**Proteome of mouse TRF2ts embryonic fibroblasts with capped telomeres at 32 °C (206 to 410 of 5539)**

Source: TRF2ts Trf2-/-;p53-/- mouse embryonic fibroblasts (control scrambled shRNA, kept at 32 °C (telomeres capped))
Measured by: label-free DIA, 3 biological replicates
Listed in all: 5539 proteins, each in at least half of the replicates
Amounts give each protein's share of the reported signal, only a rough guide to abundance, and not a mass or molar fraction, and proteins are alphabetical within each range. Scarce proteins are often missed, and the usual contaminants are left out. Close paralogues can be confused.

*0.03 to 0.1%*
{"gene": "Abracl", "accession": "Q4KML4", "protein": "Costars family protein ABRACL"}
{"gene": "Actn1", "accession": "Q7TPR4", "protein": "Alpha-actinin-1"}
{"gene": "Actn4", "accession": "P57780", "protein": "Alpha-actinin-4"}
{"gene": "Actr2", "accession": "P61161", "protein": "Actin-related protein 2"}
{"gene": "Adss2", "accession": "P46664", "protein": "Adenylosuccinate synthetase isozyme 2"}
{"gene": "Ahcy", "accession": "P50247", "protein": "Adenosylhomocysteinase"}
{"gene": "Aimp1", "accession": "P31230", "protein": "Aminoacyl tRNA synthase complex-interacting multifunctional protein 1"}
{"gene": "Akr1a1", "accession": "Q9JII6", "protein": "Aldo-keto reductase family 1 member A1"}
{"gene": "Akr1b1", "accession": "P45376", "protein": "Aldo-keto reductase family 1 member B1"}
{"gene": "Alyref", "accession": "O08583", "protein": "THO complex subunit 4"}
{"gene": "Anxa3", "accession": "O35639", "protein": "Annexin A3"}
{"gene": "Api5", "accession": "O35841", "protein": "Apoptosis inhibitor 5"}
{"gene": "Arf3/Arf1", "accession": "P61205", "protein": "ADP-ribosylation factor 3"}
{"gene": "Atic", "accession": "Q9CWJ9", "protein": "Bifunctional purine biosynthesis protein ATIC"}
{"gene": "Atox1", "accession": "O08997", "protein": "Copper transport protein ATOX1"}
{"gene": "Atp5f1d", "accession": "Q9D3D9", "protein": "ATP synthase F(1) complex subunit delta, mitochondrial"}
{"gene": "Atp5f1e", "accession": "P56382", "protein": "ATP synthase F(1) complex subunit epsilon, mitochondrial"}
{"gene": "Atp5me", "accession": "Q06185", "protein": "ATP synthase F(0) complex subunit e, mitochondrial"}
{"gene": "Atp5pd", "accession": "Q9DCX2", "protein": "ATP synthase peripheral stalk subunit d, mitochondrial"}
{"gene": "Atp5po", "accession": "Q9DB20", "protein": "ATP synthase peripheral stalk subunit OSCP, mitochondrial"}
{"gene": "Banf1", "accession": "O54962", "protein": "Barrier-to-autointegration factor"}
{"gene": "Basp1", "accession": "Q91XV3", "protein": "Brain acid soluble protein 1"}
{"gene": "Bclaf1", "accession": "Q8K019", "protein": "Bcl-2-associated transcription factor 1"}
{"gene": "Calr", "accession": "P14211", "protein": "Calreticulin"}
{"gene": "Calu", "accession": "O35887", "protein": "Calumenin"}
{"gene": "Cand1", "accession": "Q6ZQ38", "protein": "Cullin-associated NEDD8-dissociated protein 1"}
{"gene": "Canx", "accession": "P35564", "protein": "Calnexin"}
{"gene": "Caprin1", "accession": "Q60865", "protein": "Caprin-1"}
{"gene": "Cavin1", "accession": "O54724", "protein": "Caveolae-associated protein 1"}
{"gene": "Cbx3", "accession": "P23198", "protein": "Chromobox protein homolog 3"}
{"gene": "Cct6a", "accession": "P80317", "protein": "T-complex protein 1 subunit zeta"}
{"gene": "Cct7", "accession": "P80313", "protein": "T-complex protein 1 subunit eta"}
{"gene": "Cd44", "accession": "P15379", "protein": "CD44 antigen"}
{"gene": "Cdc42", "accession": "P60766", "protein": "Cell division control protein 42 homolog"}
{"gene": "Cdkn2a", "accession": "Q64364", "protein": "Tumor suppressor ARF"}
{"gene": "Cep112", "accession": "Q5PR68", "protein": "Centrosomal protein of 112 kDa"}
{"gene": "Ckap4", "accession": "Q8BMK4", "protein": "Cytoskeleton-associated protein 4"}
{"gene": "Clta", "accession": "O08585", "protein": "Clathrin light chain A"}
{"gene": "Cltc", "accession": "Q68FD5", "protein": "Clathrin heavy chain 1"}
{"gene": "Cnbp", "accession": "P53996", "protein": "CCHC-type zinc finger nucleic acid binding protein"}
{"gene": "Cnn2", "accession": "Q08093", "protein": "Calponin-2"}
{"gene": "Cox4i1", "accession": "P19783", "protein": "Cytochrome c oxidase subunit 4 isoform 1, mitochondrial"}
{"gene": "Cox5b", "accession": "P19536", "protein": "Cytochrome c oxidase subunit 5B, mitochondrial"}
{"gene": "Crabp1", "accession": "P62965", "protein": "Cellular retinoic acid-binding protein 1"}
{"gene": "Cse1l", "accession": "Q9ERK4", "protein": "Exportin-2"}
{"gene": "Cstb", "accession": "Q62426", "protein": "Cystatin-B"}
{"gene": "Ctps1", "accession": "P70698", "protein": "CTP synthase 1"}
{"gene": "Cttn", "accession": "Q60598", "protein": "Src substrate cortactin"}
{"gene": "D1Pas1/Ddx3y/Ddx3x", "accession": "P16381", "protein": "Putative ATP-dependent RNA helicase Pl10"}
{"gene": "Dbi", "accession": "P31786", "protein": "Acyl-CoA-binding protein"}
{"gene": "Dctn2", "accession": "Q99KJ8", "protein": "Dynactin subunit 2"}
{"gene": "Ddx39a/Ddx39b", "accession": "Q8VDW0", "protein": "ATP-dependent RNA helicase DDX39A"}
{"gene": "Ddx39b", "accession": "Q9Z1N5", "protein": "Spliceosome RNA helicase Ddx39b"}
{"gene": "Dlat", "accession": "Q8BMF4", "protein": "Dihydrolipoyllysine-residue acetyltransferase component of pyruvate dehydrogenase complex, mitochondrial"}
{"gene": "Dnajc8", "accession": "Q6NZB0", "protein": "DnaJ homolog subfamily C member 8"}
{"gene": "Dstn", "accession": "Q9R0P5", "protein": "Destrin"}
{"gene": "Edc4", "accession": "Q3UJB9", "protein": "Enhancer of mRNA-decapping protein 4"}
{"gene": "Eif1a/Eif1ax", "accession": "Q60872", "protein": "Eukaryotic translation initiation factor 1A"}
{"gene": "Eif2a", "accession": "Q8BJW6", "protein": "Eukaryotic translation initiation factor 2A"}
{"gene": "Eif2s2", "accession": "Q99L45", "protein": "Eukaryotic translation initiation factor 2 subunit 2"}
{"gene": "Eif3b", "accession": "Q8JZQ9", "protein": "Eukaryotic translation initiation factor 3 subunit B"}
{"gene": "Eif3e", "accession": "P60229", "protein": "Eukaryotic translation initiation factor 3 subunit E"}
{"gene": "Eif3g", "accession": "Q9Z1D1", "protein": "Eukaryotic translation initiation factor 3 subunit G"}
{"gene": "Eif4a1", "accession": "P60843", "protein": "Eukaryotic initiation factor 4A-I"}
{"gene": "Eif4a2/Eif4a1", "accession": "P10630", "protein": "Eukaryotic initiation factor 4A-II"}
{"gene": "Eif4b", "accession": "Q8BGD9", "protein": "Eukaryotic translation initiation factor 4B"}
{"gene": "Eif4g1", "accession": "Q6NZJ6", "protein": "Eukaryotic translation initiation factor 4 gamma 1"}
{"gene": "Eif6", "accession": "O55135", "protein": "Eukaryotic translation initiation factor 6"}
{"gene": "Elavl1", "accession": "P70372", "protein": "ELAV-like protein 1"}
{"gene": "Ezr", "accession": "P26040", "protein": "Ezrin"}
{"gene": "Fasn", "accession": "P19096", "protein": "Fatty acid synthase"}
{"gene": "Fbl", "accession": "P35550", "protein": "rRNA 2'-O-methyltransferase fibrillarin"}
{"gene": "Fkbp4", "accession": "P30416", "protein": "Peptidyl-prolyl cis-trans isomerase FKBP4"}
{"gene": "Flnb", "accession": "Q80X90", "protein": "Filamin-B"}
{"gene": "Flnc", "accession": "Q8VHX6", "protein": "Filamin-C"}
{"gene": "Fscn1", "accession": "Q61553", "protein": "Fascin"}
{"gene": "Ftl1", "accession": "P29391", "protein": "Ferritin light chain 1"}
{"gene": "Fubp1", "accession": "Q91WJ8", "protein": "Far upstream element-binding protein 1"}
{"gene": "Gart", "accession": "Q64737", "protein": "Trifunctional purine biosynthetic protein adenosine-3"}
{"gene": "Glud1", "accession": "P26443", "protein": "Glutamate dehydrogenase 1, mitochondrial"}
{"gene": "Gmps", "accession": "Q3THK7", "protein": "GMP synthase [glutamine-hydrolyzing]"}
{"gene": "Gna13", "accession": "P27601", "protein": "Guanine nucleotide-binding protein subunit alpha-13"}
{"gene": "Got2", "accession": "P05202", "protein": "Aspartate aminotransferase, mitochondrial"}
{"gene": "Gsn", "accession": "P13020", "protein": "Gelsolin"}
{"gene": "Gsto1", "accession": "O09131", "protein": "Glutathione S-transferase omega-1"}
{"gene": "H1-0", "accession": "P10922", "protein": "Histone H1.0"}
{"gene": "H1-2", "accession": "P15864", "protein": "Histone H1.2"}
{"gene": "Hars1", "accession": "Q61035", "protein": "Histidine--tRNA ligase, cytoplasmic"}
{"gene": "Hdgf", "accession": "P51859", "protein": "Hepatoma-derived growth factor"}
{"gene": "Hk1", "accession": "P17710", "protein": "Hexokinase-1"}
{"gene": "Hmgb2", "accession": "P30681", "protein": "High mobility group protein B2"}
{"gene": "Hnrnpa0", "accession": "Q9CX86", "protein": "Heterogeneous nuclear ribonucleoprotein A0"}
{"gene": "Hnrnpc", "accession": "Q9Z204", "protein": "Heterogeneous nuclear ribonucleoproteins C1/C2"}
{"gene": "Hnrnpdl", "accession": "Q9Z130", "protein": "Heterogeneous nuclear ribonucleoprotein D-like"}
{"gene": "Hnrnpf", "accession": "Q9Z2X1", "protein": "Heterogeneous nuclear ribonucleoprotein F"}
{"gene": "Hnrnph1", "accession": "O35737", "protein": "Heterogeneous nuclear ribonucleoprotein H"}
{"gene": "Hnrnpl", "accession": "Q8R081", "protein": "Heterogeneous nuclear ribonucleoprotein L"}
{"gene": "Hsd17b10", "accession": "O08756", "protein": "3-hydroxyacyl-CoA dehydrogenase type-2"}
{"gene": "Hspa4", "accession": "Q61316", "protein": "Heat shock 70 kDa protein 4"}
{"gene": "Idh3a", "accession": "Q9D6R2", "protein": "Isocitrate dehydrogenase [NAD] subunit alpha, mitochondrial"}
{"gene": "Ikbkb", "accession": "O88351", "protein": "Inhibitor of nuclear factor kappa-B kinase subunit beta"}
{"gene": "Impdh2", "accession": "P24547", "protein": "Inosine-5'-monophosphate dehydrogenase 2"}
{"gene": "Itgb1", "accession": "P09055", "protein": "Integrin beta-1"}
{"gene": "Jpt1", "accession": "P97825", "protein": "Jupiter microtubule associated homolog 1"}
{"gene": "Khsrp", "accession": "Q3U0V1", "protein": "Far upstream element-binding protein 2"}
{"gene": "Kif5b", "accession": "Q61768", "protein": "Kinesin-1 heavy chain"}
{"gene": "Kpna2", "accession": "P52293", "protein": "Importin subunit alpha-1"}
{"gene": "Lrrc8c", "accession": "Q8R502", "protein": "Volume-regulated anion channel subunit LRRC8C"}
{"gene": "Lsm7", "accession": "Q9CQQ8", "protein": "U6 snRNA-associated Sm-like protein LSm7"}
{"gene": "Maoa", "accession": "Q64133", "protein": "Amine oxidase [flavin-containing] A"}
{"gene": "Marcksl1", "accession": "P28667", "protein": "MARCKS-related protein"}
{"gene": "Mat2a", "accession": "Q3THS6", "protein": "S-adenosylmethionine synthase isoform type-2"}
{"gene": "Mdh1", "accession": "P14152", "protein": "Malate dehydrogenase, cytoplasmic"}
{"gene": "Mtap", "accession": "Q9CQ65", "protein": "S-methyl-5'-thioadenosine phosphorylase"}
{"gene": "Mtdh", "accession": "Q80WJ7", "protein": "Protein LYRIC"}
{"gene": "Mybbp1a", "accession": "Q7TPV4", "protein": "Myb-binding protein 1A"}
{"gene": "Myh11/Myh10/Myh14/…", "accession": "O08638", "protein": "Myosin-11"}
{"gene": "Nap1l1", "accession": "P28656", "protein": "Nucleosome assembly protein 1-like 1"}
{"gene": "Nars1", "accession": "Q8BP47", "protein": "Asparagine--tRNA ligase, cytoplasmic"}
{"gene": "Nasp", "accession": "Q99MD9", "protein": "Nuclear autoantigenic sperm protein"}
{"gene": "Nme1", "accession": "P15532", "protein": "Nucleoside diphosphate kinase A"}
{"gene": "Nolc1", "accession": "E9Q5C9", "protein": "Nucleolar and coiled-body phosphoprotein 1"}
{"gene": "Nono", "accession": "Q99K48", "protein": "Non-POU domain-containing octamer-binding protein"}
{"gene": "Nop58", "accession": "Q6DFW4", "protein": "Nucleolar protein 58"}
{"gene": "Npm3", "accession": "Q9CPP0", "protein": "Nucleoplasmin-3"}
{"gene": "Nsfl1c", "accession": "Q9CZ44", "protein": "NSFL1 cofactor p47"}
{"gene": "Nudc", "accession": "O35685", "protein": "Nuclear migration protein nudC"}
{"gene": "Paics", "accession": "Q9DCL9", "protein": "Bifunctional phosphoribosylaminoimidazole carboxylase/phosphoribosylaminoimidazole succinocarboxamide synthetase"}
{"gene": "Palld", "accession": "Q9ET54", "protein": "Palladin"}
{"gene": "Park7", "accession": "Q99LX0", "protein": "Parkinson disease protein 7 homolog"}
{"gene": "Pcbp2", "accession": "Q61990", "protein": "Poly(rC)-binding protein 2"}
{"gene": "Pfdn2", "accession": "O70591", "protein": "Prefoldin subunit 2"}
{"gene": "Pgd", "accession": "Q9DCD0", "protein": "6-phosphogluconate dehydrogenase, decarboxylating"}
{"gene": "Pgrmc1", "accession": "O55022", "protein": "Membrane-associated progesterone receptor component 1"}
{"gene": "Phb1", "accession": "P67778", "protein": "Prohibitin 1"}
{"gene": "Phb2", "accession": "O35129", "protein": "Prohibitin-2"}
{"gene": "Plec", "accession": "Q9QXS1", "protein": "Plectin"}
{"gene": "Ppa1", "accession": "Q9D819", "protein": "Inorganic pyrophosphatase"}
{"gene": "Ppib", "accession": "P24369", "protein": "Peptidyl-prolyl cis-trans isomerase B"}
{"gene": "Ppp2cb/Ppp2ca", "accession": "P62715", "protein": "Serine/threonine-protein phosphatase 2A catalytic subunit beta isoform"}
{"gene": "Ppp2r1a", "accession": "Q76MZ3", "protein": "Serine/threonine-protein phosphatase 2A 65 kDa regulatory subunit A alpha isoform"}
{"gene": "Prdx4", "accession": "O08807", "protein": "Peroxiredoxin-4"}
{"gene": "Prdx5", "accession": "P99029", "protein": "Peroxiredoxin-5, mitochondrial"}
{"gene": "Prdx6", "accession": "O08709", "protein": "Peroxiredoxin-6"}
{"gene": "Psma1", "accession": "Q9R1P4", "protein": "Proteasome subunit alpha type-1"}
{"gene": "Psmd4", "accession": "O35226", "protein": "26S proteasome non-ATPase regulatory subunit 4"}
{"gene": "Ptbp1", "accession": "P17225", "protein": "Polypyrimidine tract-binding protein 1"}
{"gene": "Ptprk", "accession": "P35822", "protein": "Receptor-type tyrosine-protein phosphatase kappa"}
{"gene": "Rab1a", "accession": "P62821", "protein": "Ras-related protein Rab-1A"}
{"gene": "Rack1", "accession": "P68040", "protein": "Small ribosomal subunit protein RACK1"}
{"gene": "Rad23b", "accession": "P54728", "protein": "UV excision repair protein RAD23 homolog B"}
{"gene": "Ranbp1", "accession": "P34022", "protein": "Ran-specific GTPase-activating protein"}
{"gene": "Rbbp4/Rbbp7", "accession": "Q60972", "protein": "Histone-binding protein RBBP4"}
{"gene": "Rbbp7", "accession": "Q60973", "protein": "Histone-binding protein RBBP7"}
{"gene": "Rbmxl1/Rbmx", "accession": "Q91VM5", "protein": "RNA binding motif protein, X-linked-like-1"}
{"gene": "Rhoa", "accession": "Q9QUI0", "protein": "Transforming protein RhoA"}
{"gene": "Rnh1", "accession": "Q91VI7", "protein": "Ribonuclease inhibitor"}
{"gene": "Rnps1", "accession": "Q99M28", "protein": "RNA-binding protein with serine-rich domain 1"}
{"gene": "Rpl24", "accession": "Q8BP67", "protein": "Large ribosomal subunit protein eL24"}
{"gene": "Rpl32", "accession": "P62911", "protein": "Large ribosomal subunit protein eL32"}
{"gene": "Rpl37a", "accession": "P61514", "protein": "Large ribosomal subunit protein eL43"}
{"gene": "Rpl38", "accession": "Q9JJI8", "protein": "Large ribosomal subunit protein eL38"}
{"gene": "Rpl9", "accession": "P51410", "protein": "Large ribosomal subunit protein uL6"}
{"gene": "Rps10", "accession": "P63325", "protein": "Small ribosomal subunit protein eS10"}
{"gene": "Rps24", "accession": "P62849", "protein": "Small ribosomal subunit protein eS24"}
{"gene": "Rps29", "accession": "P62274", "protein": "Small ribosomal subunit protein uS14"}
{"gene": "Rrp7a", "accession": "Q9D1C9", "protein": "Ribosomal RNA-processing protein 7 homolog A"}
{"gene": "Rtcb", "accession": "Q99LF4", "protein": "RNA-splicing ligase RtcB homolog"}
{"gene": "Ruvbl1", "accession": "P60122", "protein": "RuvB-like 1"}
{"gene": "Sarnp", "accession": "Q9D1J3", "protein": "SAP domain-containing ribonucleoprotein"}
{"gene": "Septin7", "accession": "O55131", "protein": "Septin-7"}
{"gene": "Sf3b1", "accession": "Q99NB9", "protein": "Splicing factor 3B subunit 1"}
{"gene": "Slc25a5", "accession": "P51881", "protein": "ADP/ATP translocase 2"}
{"gene": "Smn1", "accession": "P97801", "protein": "Survival motor neuron protein"}
{"gene": "Snd1", "accession": "Q78PY7", "protein": "Staphylococcal nuclease domain-containing protein 1"}
{"gene": "Snrpd2", "accession": "P62317", "protein": "Small nuclear ribonucleoprotein Sm D2"}
{"gene": "Snrpd3", "accession": "P62320", "protein": "Small nuclear ribonucleoprotein Sm D3"}
{"gene": "Snu13", "accession": "Q9D0T1", "protein": "NHP2-like protein 1"}
{"gene": "Srsf5", "accession": "O35326", "protein": "Serine/arginine-rich splicing factor 5"}
{"gene": "Srsf6", "accession": "Q3TWW8", "protein": "Serine/arginine-rich splicing factor 6"}
{"gene": "Srsf7", "accession": "Q8BL97", "protein": "Serine/arginine-rich splicing factor 7"}
{"gene": "St13", "accession": "Q99L47", "protein": "Hsc70-interacting protein"}
{"gene": "Stip1", "accession": "Q60864", "protein": "Stress-induced-phosphoprotein 1"}
{"gene": "Syncrip", "accession": "Q7TMK9", "protein": "Heterogeneous nuclear ribonucleoprotein Q"}
{"gene": "Tardbp", "accession": "Q921F2", "protein": "TAR DNA-binding protein 43"}
{"gene": "Tbca", "accession": "P48428", "protein": "Tubulin-specific chaperone A"}
{"gene": "Tcp1", "accession": "P11983", "protein": "T-complex protein 1 subunit alpha"}
{"gene": "Tra2b", "accession": "P62996", "protein": "Transformer-2 protein homolog beta"}
{"gene": "Trio", "accession": "Q0KL02", "protein": "Triple functional domain protein"}
{"gene": "Tuba4a", "accession": "P68368", "protein": "Tubulin alpha-4A chain"}
{"gene": "Txn", "accession": "P10639", "protein": "Thioredoxin"}
{"gene": "Txnl1", "accession": "Q8CDN6", "protein": "Thioredoxin-like protein 1"}
{"gene": "U2af1", "accession": "Q9D883", "protein": "Splicing factor U2AF 35 kDa subunit"}
{"gene": "Uba1y/Uba1", "accession": "P31254", "protein": "Ubiquitin-like modifier-activating enzyme 1 Y"}
{"gene": "Uba2", "accession": "Q9Z1F9", "protein": "SUMO-activating enzyme subunit 2"}
{"gene": "Ube2n", "accession": "P61089", "protein": "Ubiquitin-conjugating enzyme E2 N"}
{"gene": "Ugdh", "accession": "O70475", "protein": "UDP-glucose 6-dehydrogenase"}
{"gene": "Vcl", "accession": "Q64727", "protein": "Vinculin"}
{"gene": "Vdac1", "accession": "Q60932", "protein": "Non-selective voltage-gated ion channel VDAC1"}
{"gene": "Ybx1", "accession": "P62960", "protein": "Y-box-binding protein 1"}
{"gene": "Ywhab", "accession": "Q9CQV8", "protein": "14-3-3 protein beta/alpha"}
{"gene": "Ywhae", "accession": "P62259", "protein": "14-3-3 protein epsilon"}
{"gene": "Ywhag", "accession": "P61982", "protein": "14-3-3 protein gamma"}
{"gene": "Ywhaq", "accession": "P68254", "protein": "14-3-3 protein theta"}
{"gene": "Zyx", "accession": "Q62523", "protein": "Zyxin"}